flgM – Negative regulator of flagellin synthesis, Pseudomonas aeruginosa

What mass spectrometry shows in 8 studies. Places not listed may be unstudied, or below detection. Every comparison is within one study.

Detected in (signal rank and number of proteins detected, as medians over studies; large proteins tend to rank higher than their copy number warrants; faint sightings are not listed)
- cultured cells | #1500 of 2800 (8 studies, middle half 1400 to 1800)
- cultured cells (Pseudomonas aeruginosa with Pseudomonas phage phiKZ) | #2000 of 3300 (1 study)

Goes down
- carbenicillin (4 h) vs untreated 4 h control — Pseudomonas aeruginosa clinical isolate LESB58 grown in cation-adjusted Mueller-Hinton broth — 1.7× (n=4)
- nutrient-replete growth vs 48 h nitrogen starvation — Pseudomonas aeruginosa UCBPP-PA14 cells in MOPS minimal medium — 3.3× (n=4)